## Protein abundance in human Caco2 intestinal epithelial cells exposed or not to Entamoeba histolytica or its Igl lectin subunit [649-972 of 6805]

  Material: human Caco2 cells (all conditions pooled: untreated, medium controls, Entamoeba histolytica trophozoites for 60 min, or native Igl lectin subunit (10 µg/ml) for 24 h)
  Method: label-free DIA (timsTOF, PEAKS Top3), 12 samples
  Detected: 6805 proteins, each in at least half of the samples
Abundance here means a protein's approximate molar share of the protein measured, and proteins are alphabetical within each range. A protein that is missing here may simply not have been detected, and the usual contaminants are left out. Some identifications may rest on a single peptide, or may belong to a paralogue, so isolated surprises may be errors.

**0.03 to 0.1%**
ATP-binding cassette sub-family E member 1 (ABCE1); Acetyl-CoA acetyltransferase, cytosolic (ACAT2); ATP-citrate synthase (ACLY); Low molecular weight phosphotyrosine protein phosphatase (ACP1); Actin-like protein 8 (ACTL8); Alpha-actinin-2 (ACTN2); Alcohol dehydrogenase class-3 (ADH5); Aldehyde dehydrogenase, mitochondrial (ALDH2); tRNA (carboxymethyluridine(34)-5-O)-methyltransferase ALKBH8 (ALKBH8); Actin-related protein 2/3 complex subunit 2 (ARPC2); Actin-related protein 2/3 complex subunit 3 (ARPC3).
Tether containing UBX domain for GLUT4 (ASPSCR1); Copper transport protein ATOX1 (ATOX1); Butyrophilin subfamily 2 member A1 (BTN2A1); Calmodulin-regulated spectrin-associated protein 3 (CAMSAP3); Cell division cycle and apoptosis regulator protein 1 (CCAR1); T-complex protein 1 subunit zeta (CCT6A); Calsyntenin-1 (CLSTN1); UMP-CMP kinase (CMPK1); Conserved oligomeric Golgi complex subunit 1 (COG1); Coronin-1B (CORO1B); Cyclic AMP-responsive element-binding protein 3-like protein 2 (CREB3L2).
Aspartate--tRNA ligase, cytoplasmic (DARS1); D-dopachrome decarboxylase-like protein (DDTL); 2,4-dienoyl-CoA reductase [(3E)-enoyl-CoA-producing], mitochondrial (DECR1); Protein DEK (DEK); Dehydrogenase/reductase SDR family member 11 (DHRS11); ATP-dependent RNA helicase A (DHX9); Disco-interacting protein 2 homolog B (DIP2B); Elongation factor 1-delta (EEF1D); Elongin-C (ELOC); Echinoderm microtubule-associated protein-like 4 (EML4); Separin (ESPL1).
RNA-binding protein EWS (EWSR1); Exosome complex component 10 (EXOSC10); Fatty acid 2-hydroxylase (FA2H); FAST kinase domain-containing protein 2, mitochondrial (FASTKD2); Trifunctional purine biosynthetic protein adenosine-3 (GART); General transcription factor 3C polypeptide 1 (GTF3C1); Histone H1.5 (H1-5); Histone H4 (H4C1); Trifunctional enzyme subunit beta, mitochondrial (HADHB); Probable E3 ubiquitin-protein ligase HERC4 (HERC4); High mobility group protein B2 (HMGB2).
Heat shock 70 kDa protein 4L (HSPA4L); Insulin-degrading enzyme (IDE); Integrator complex subunit 13 (INTS13); Importin-7 (IPO7); Ras GTPase-activating-like protein IQGAP1 (IQGAP1); Protein ERGIC-53 (LMAN1); E3 ubiquitin-protein ligase listerin (LTN1); Mini-chromosome maintenance complex-binding protein (MCMBP); 5-formyltetrahydrofolate cyclo-ligase (MTHFS); Neuron navigator 1 (NAV1); NAD(P)H-hydrate epimerase (NAXE).
Nuclear mitotic apparatus protein 1 (NUMA1); Platelet-activating factor acetylhydrolase IB subunit beta (PAFAH1B1); Phosphoenolpyruvate carboxykinase [GTP], mitochondrial (PCK2); [Pyruvate dehydrogenase (acetyl-transferring)] kinase isozyme 3, mitochondrial (PDK3); Purine nucleoside phosphorylase (PNP); Peroxiredoxin-2 (PRDX2); Phosphatidylinositol 3,4,5-trisphosphate-dependent Rac exchanger 1 protein (PREX1); Protein PRRC2C (PRRC2C); 26S proteasome regulatory subunit 4 (PSMC1); 26S proteasome non-ATPase regulatory subunit 13 (PSMD13); Glutamine--tRNA ligase (QARS1).
Ras-related protein Rab-7a (RAB7A); RNA-binding protein 8A (RBM8A); Replication factor C subunit 4 (RFC4); E3 ubiquitin-protein ligase BRE1A (RNF20); Ribonuclease inhibitor (RNH1); Replication protein A 70 kDa DNA-binding subunit (RPA1); Large ribosomal subunit protein uL5 (RPL11); Large ribosomal subunit protein uL11 (RPL12); Large ribosomal subunit protein uL22 (RPL17); Large ribosomal subunit protein eL18 (RPL18); Large ribosomal subunit protein eL29 (RPL29).
Large ribosomal subunit protein eL6 (RPL6); Small ribosomal subunit protein uS4 (RPS9); Ribosomal RNA processing protein 1 homolog A (RRP1); Radical S-adenosyl methionine domain-containing protein 1, mitochondrial (RSAD1); Splicing factor 3B subunit 3 (SF3B3); Anion exchange protein 2 (SLC4A2); Sorting nexin-8 (SNX8); Protein SON (SON); Signal recognition particle subunit SRP54 (SRP54); Threonine--tRNA ligase 1, cytoplasmic (TARS1); Thimet oligopeptidase (THOP1).
TIP41-like protein (TIPRL); tRNA wybutosine-synthesizing protein 5 (TYW5); SUMO-activating enzyme subunit 2 (UBA2); Ubiquitin-conjugating enzyme E2 N (UBE2N); Putative ubiquitin-conjugating enzyme E2 N-like (UBE2NL); Protein unc-13 homolog B (UNC13B); Ubiquitin carboxyl-terminal hydrolase 5 (USP5); Intermembrane lipid transfer protein VPS13C (VPS13C); von Willebrand factor A domain-containing protein 8 (VWA8); Tyrosine--tRNA ligase, mitochondrial (YARS2).

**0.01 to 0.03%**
Protein AAR2 homolog (AAR2); Complex I assembly factor ACAD9, mitochondrial (ACAD9); Peroxisomal acyl-coenzyme A oxidase 1 (ACOX1); Long-chain-fatty-acid--CoA ligase 5 (ACSL5); ADP-ribosylhydrolase ARH3 (ADPRS); Alkyldihydroxyacetonephosphate synthase, peroxisomal (AGPS); Aminoacyl tRNA synthase complex-interacting multifunctional protein 2 (AIMP2); A-kinase anchor protein 13 (AKAP13); Aldo-keto reductase family 1 member A1 (AKR1A1); Acidic leucine-rich nuclear phosphoprotein 32 family member A (ANP32A); DNA repair nuclease/redox regulator APEX1 (APEX1).
Arfaptin-1 (ARFIP1); Argininosuccinate lyase (ASL); Activating transcription factor 7-interacting protein 1 (ATF7IP); Autophagy-related protein 13 (ATG13); B-cell receptor-associated protein 31 (BCAP31); Breast cancer anti-estrogen resistance protein 1 (BCAR1); Myc box-dependent-interacting protein 1 (BIN1); Biorientation of chromosomes in cell division protein 1-like 1 (BOD1L1); Breast cancer type 1 susceptibility protein (BRCA1); Bromodomain-containing protein 2 (BRD2); Complement C2 (C2).
Calcyclin-binding protein (CACYBP); Calnexin (CANX); Coiled-coil domain-containing protein 25 (CCDC25); M-phase inducer phosphatase 3 (CDC25C); Cell division cycle 5-like protein (CDC5L); Cyclin-dependent kinase 1 (CDK1); Chromodomain Y-like protein (CDYL); Centromere protein F (CENPF); Centromere protein H (CENPH); Centrosomal protein of 63 kDa (CEP63); Chromodomain-helicase-DNA-binding protein 2 (CHD2).
Cold-inducible RNA-binding protein (CIRBP); Citron Rho-interacting kinase (CIT); ATP-dependent Clp protease proteolytic subunit, mitochondrial (CLPP); Carboxymethylenebutenolidase homolog (CMBL); C-Maf-inducing protein (CMIP); Protein canopy homolog 2 (CNPY2); COP9 signalosome complex subunit 7a (COPS7A); COP9 signalosome complex subunit 8 (COPS8); Cleavage stimulation factor subunit 3 (CSTF3); Cullin-2 (CUL2); Cullin-4A (CUL4A).
DDB1- and CUL4-associated factor 6 (DCAF6); Dynactin subunit 1 (DCTN1); dCTP pyrophosphatase 1 (DCTPP1); L-xylulose reductase (DCXR); Probable ATP-dependent RNA helicase DDX5 (DDX5); ATP-dependent RNA helicase DHX15 (DHX15); Probable ATP-dependent RNA helicase DHX34 (DHX34); Endoribonuclease Dicer (DICER1); Dynein axonemal assembly factor 10 (DNAAF10); Dipeptidyl peptidase 9 (DPP9); Developmentally-regulated GTP-binding protein 2 (DRG2).
Desmoglein-2 (DSG2); Dystonin (DST); Enoyl-CoA delta isomerase 1, mitochondrial (ECI1); Eukaryotic translation initiation factor 1A, X-chromosomal (EIF1AX); Eukaryotic translation initiation factor 1A, Y-chromosomal (EIF1AY); Eukaryotic translation initiation factor 2A (EIF2A); Eukaryotic translation initiation factor 2 subunit 2 (EIF2S2); Eukaryotic translation initiation factor 2 subunit 3 (EIF2S3); Eukaryotic translation initiation factor 2 subunit 3B (EIF2S3B); Eukaryotic translation initiation factor 3 subunit A (EIF3A); Eukaryotic translation initiation factor 3 subunit I (EIF3I).
Eukaryotic initiation factor 4A-III (EIF4A3); Eukaryotic translation initiation factor 5 (EIF5); Protein enabled homolog (ENAH); Enhancer of rudimentary homolog (ERH); Fumarylacetoacetase (FAH); FH1/FH2 domain-containing protein 1 (FHOD1); Peptidyl-prolyl cis-trans isomerase FKBP5 (FKBP5); Golgi-specific brefeldin A-resistance guanine nucleotide exchange factor 1 (GBF1); Glutamate--cysteine ligase catalytic subunit (GCLC); Gem-associated protein 5 (GEMIN5); Glyoxalase domain-containing protein 4 (GLOD4).
Glutaredoxin-3 (GLRX3); Glia maturation factor beta (GMFB); Glucosamine-6-phosphate deaminase 2 (GNPDA2); Golgin subfamily A member 3 (GOLGA3); Glycerol-3-phosphate dehydrogenase 1-like protein (GPD1L); Gelsolin (GSN); GTP-binding protein 1 (GTPBP1); Histone H1.4 (H1-4); Histidine--tRNA ligase, cytoplasmic (HARS1); Beta-hexosaminidase subunit beta (HEXB); Heterogeneous nuclear ribonucleoproteins C1/C2 (HNRNPC).
Heterogeneous nuclear ribonucleoprotein D0 (HNRNPD); Heterogeneous nuclear ribonucleoprotein F (HNRNPF); Heterogeneous nuclear ribonucleoprotein M (HNRNPM); Heterogeneous nuclear ribonucleoprotein U-like protein 2 (HNRNPUL2); Heat shock 70 kDa protein 1-like (HSPA1L); Heat shock protein beta-1 (HSPB1); Insulin-like growth factor 2 mRNA-binding protein 1 (IGF2BP1); Insulin-like growth factor 2 mRNA-binding protein 3 (IGF2BP3); Interleukin enhancer-binding factor 2 (ILF2); Jupiter microtubule associated homolog 1 (JPT1); Far upstream element-binding protein 2 (KHSRP).
Sickle tail protein homolog (KIAA1217); Kinesin-1 heavy chain (KIF5B); Histone-lysine N-methyltransferase 2D (KMT2D); Laminin subunit alpha-5 (LAMA5); Probable D-lactate dehydrogenase, mitochondrial (LDHD); Lipopolysaccharide-responsive and beige-like anchor protein (LRBA); Mucosa-associated lymphoid tissue lymphoma translocation protein 1 (MALT1); Beta-mannosidase (MANBA); Mitogen-activated protein kinase 1 (MAPK1); DNA replication licensing factor MCM3 (MCM3); DNA replication licensing factor MCM4 (MCM4).
DNA replication licensing factor MCM7 (MCM7); Malignant T-cell-amplified sequence 1 (MCTS1); Methylmalonyl-CoA mutase, mitochondrial (MMUT); Myocardin-related transcription factor B (MRTFB); Serine/threonine-protein kinase mTOR (MTOR); Unconventional myosin-XVIIIa (MYO18A); Nucleosome assembly protein 1-like 4 (NAP1L4); Asparagine--tRNA ligase, cytoplasmic (NARS1); Nuclear receptor corepressor 2 (NCOR2); NADH dehydrogenase [ubiquinone] iron-sulfur protein 6, mitochondrial (NDUFS6); E3 ubiquitin-protein ligase NEDD4-like (NEDD4L).
Cysteine desulfurase (NFS1); Nucleobindin-1 (NUCB1); NAD-capped RNA hydrolase NUDT12 (NUDT12); ADP-sugar pyrophosphatase (NUDT5); Nuclear pore complex protein Nup205 (NUP205); Nuclear pore complex protein Nup93 (NUP93); Dynamin-like GTPase OPA1, mitochondrial (OPA1); Oxysterol-binding protein-related protein 1 (OSBPL1A); Platelet-activating factor acetylhydrolase IB subunit alpha2 (PAFAH1B2); Serine/threonine-protein kinase PAK 2 (PAK2); Programmed cell death protein 5 (PDCD5).
PDZ and LIM domain protein 5 (PDLIM5); Profilin-2 (PFN2); 1-phosphatidylinositol 4,5-bisphosphate phosphodiesterase gamma-1 (PLCG1); Plastin-3 (PLS3); DNA polymerase epsilon catalytic subunit A (POLE); Amidophosphoribosyltransferase (PPAT); Protein phosphatase methylesterase 1 (PPME1); Protein phosphatase 1 regulatory subunit 12A (PPP1R12A); Peroxiredoxin-4 (PRDX4); Pre-mRNA-processing factor 6 (PRPF6); Proteasome subunit beta type-3 (PSMB3).
26S proteasome regulatory subunit 7 (PSMC2); 26S proteasome non-ATPase regulatory subunit 1 (PSMD1); 26S proteasome non-ATPase regulatory subunit 6 (PSMD6); Small ribosomal subunit protein mS39 (PTCD3); Dihydropteridine reductase (QDPR); Rab GTPase-binding effector protein 2 (RABEP2); RNA-binding protein Raly (RALY); Ran-binding protein 3 (RANBP3); Ran GTPase-activating protein 1 (RANGAP1); Rap guanine nucleotide exchange factor 2 (RAPGEF2); Ras GTPase-activating protein 1 (RASA1).
Histone-binding protein RBBP4 (RBBP4); Histone-binding protein RBBP7 (RBBP7); E3 ubiquitin-protein ligase RNF113A (RNF113A); RNA-binding protein RO60 (RO60); Large ribosomal subunit protein uL16 (RPL10); Large ribosomal subunit protein uL13 (RPL13A); Putative ribosomal protein uL13-like (RPL13AP3); Large ribosomal subunit protein uL23 (RPL23A); Large ribosomal subunit protein eL8 (RPL7A); Large ribosomal subunit protein uL6 (RPL9); Putative ribosomal protein eS10-like (RPS10P5).
Small ribosomal subunit protein uS17 (RPS11); Small ribosomal subunit protein eS12 (RPS12); Small ribosomal subunit protein uS15 (RPS13); Small ribosomal subunit protein eS17 (RPS17); Small ribosomal subunit protein uS13 (RPS18); Small ribosomal subunit protein eS19 (RPS19); Small ribosomal subunit protein uS7 (RPS5); Protein S100-A16 (S100A16); Sacsin (SACS); Spliceosome associated factor 3, U4/U6 recycling protein (SART3); Sec1 family domain-containing protein 1 (SCFD1).
Secernin-2 (SCRN2); Protein transport protein Sec31A (SEC31A); Septin-2 (SEPTIN2); Serine hydroxymethyltransferase, cytosolic (SHMT1); Serine hydroxymethyltransferase, mitochondrial (SHMT2); Shootin-1 (SHTN1); Signal-induced proliferation-associated 1-like protein 2 (SIPA1L2); STE20-like serine/threonine-protein kinase (SLK); Small acidic protein (SMAP); Sorting nexin-4 (SNX4); Sorbitol dehydrogenase (SORD).
Spartin (SPART); Sequestosome-1 (SQSTM1); Serine/arginine-rich splicing factor 2 (SRSF2); Microtubule nucleation factor SSNA1 (SSNA1); Signal transducer and activator of transcription 2 (STAT2); Succinate--CoA ligase [ADP/GDP-forming] subunit alpha, mitochondrial (SUCLG1); Small ubiquitin-related modifier 2 (SUMO2); Nesprin-1 (SYNE1); Tax1-binding protein 1 (TAX1BP1); TBC1 domain family member 15 (TBC1D15); TBC1 domain family member 22A (TBC1D22A).
Tubulin-folding cofactor B (TBCB); TRPM8 channel-associated factor 1 (TCAF1); THUMP domain-containing protein 1 (THUMPD1); Tight junction protein 1 (TJP1); Transportin-1 (TNPO1); Tropomyosin beta chain (TPM2); Thyroid receptor-interacting protein 6 (TRIP6); Transformation/transcription domain-associated protein (TRRAP); Translin (TSN); Twinfilin-1 (TWF1); Uveal autoantigen with coiled-coil domains and ankyrin repeats (UACA).
Ubiquitin-like modifier-activating enzyme 6 (UBA6); Ubiquitin-conjugating enzyme E2 variant 1 (UBE2V1); Ubiquitin-conjugating enzyme E2 variant 2 (UBE2V2); Ubiquitin conjugation factor E4 B (UBE4B); E3 ubiquitin-protein ligase UBR5 (UBR5); UDP-glucose:glycoprotein glucosyltransferase 1 (UGGT1); Regulator of nonsense transcripts 3B (UPF3B); Small subunit processome component 20 homolog (UTP20); Utrophin (UTRN); UV radiation resistance-associated gene protein (UVRAG); Vacuolar protein sorting-associated protein 26A (VPS26A).
Vacuolar protein sorting-associated protein 35 (VPS35); WD repeat-containing protein 44 (WDR44); Solute carrier family 53 member 1 (XPR1); Xylulose kinase (XYLB); Zinc finger CCCH domain-containing protein 15 (ZC3H15); Cytoplasmic 60S subunit biogenesis factor ZNF622 (ZNF622).